== Homo sapiens ZBED2 Zinc finger BED domain-containing protein 2 ==

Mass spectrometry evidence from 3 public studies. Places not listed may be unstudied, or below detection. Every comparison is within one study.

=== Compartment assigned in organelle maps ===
- nucleus [NCI-H1568 cells]

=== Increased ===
- human induced pluripotent stem cells differentiated into keratinocytes in culture; passage 0 vs day 17 of differentiation: 1.6x (n=5)
- human Ff-I01 iPSCs differentiated into hepatocyte-like cells in 2D culture; day 7 of differentiation vs day 0 iPSCs: 1.6x (n=3)
- human Ff-I01 iPSCs differentiated into hepatocyte-like cells in 2D culture; day 9 of differentiation vs day 0 iPSCs: 3.3x (n=3)
- human Ff-I01 iPSCs differentiated into hepatocyte-like cells in 2D culture; day 11 of differentiation vs day 0 iPSCs: 7.8x (n=3)
- human Ff-I01 iPSCs differentiated into hepatocyte-like cells in 2D culture; day 13 of differentiation vs day 0 iPSCs: 24x (n=3); this study has 2 more such comparisons

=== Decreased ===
- human induced pluripotent stem cells differentiated into keratinocytes in culture; day 17 of differentiation vs day 0: 1.5x (n=5)